Toxoplasma gondii TGGT1_313010 DEAD (Asp-Glu-Ala-Asp) box polypeptide DDX6

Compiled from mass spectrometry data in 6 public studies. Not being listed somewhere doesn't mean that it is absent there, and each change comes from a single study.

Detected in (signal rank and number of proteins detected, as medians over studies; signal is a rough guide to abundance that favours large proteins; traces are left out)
* tachyzoites — rank 310 of 4400 (3 studies, 210 to 370)
* cultured cells — rank 350 of 2600 (1 study)

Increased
* cultured human cells; Toxoplasma gondii infection vs uninfected: quantified only in infected (n=6)

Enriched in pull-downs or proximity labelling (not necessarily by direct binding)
* anti-HA immunoprecipitations from Toxoplasma gondii tachyzoites; SDHB-HA pull-down vs QCR2-HA pull-down: 3.1x (n=4)